== Glycine max TPR_REGION domain-containing protein (LOC100815100) ==

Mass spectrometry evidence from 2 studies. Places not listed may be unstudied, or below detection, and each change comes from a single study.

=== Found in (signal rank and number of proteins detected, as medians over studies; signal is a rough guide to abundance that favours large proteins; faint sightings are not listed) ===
leaf | rank 1500 of 7200 (1 study)
root | rank 1600 of 5500 (1 study)

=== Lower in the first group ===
flooding (2 days) vs non-flooded, in wild type [roots including hypocotyl of 4-day-old soybean seedlings, cultivar Enrei]: 1.5× (n=3)
flooding (2 days) vs non-flooded, in mutant line [roots including hypocotyl of 4-day-old soybean seedlings, flooding-tolerant mutant line]: 1.8× (n=3)